Isobutyryl-CoA dehydrogenase, mitochondrial (ACAD8), Bos taurus [Q0NXR6]

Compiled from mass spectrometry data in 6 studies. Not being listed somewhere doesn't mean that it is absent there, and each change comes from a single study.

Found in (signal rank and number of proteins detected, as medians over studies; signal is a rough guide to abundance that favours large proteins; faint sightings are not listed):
- kidney [rank 290 of 5200 (1 study)]
- liver [rank 360 of 720 (1 study)]
- soft palate epithelial cells (Bos taurus with Foot-and-mouth disease virus) [rank 1200 of 2400 (1 study)]
- anterior pituitary [rank 1500 of 3800 (1 study)]
- arcuate nucleus [rank 2400 of 4300 (1 study)]
- myoblasts [rank 3300 of 4800 (1 study)]

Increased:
- primary bovine myoblast lines derived from skeletal muscle and expanded in culture | conventional differentiation medium vs undifferentiated myoblasts in myoblast medium | 1.8-fold (n=2)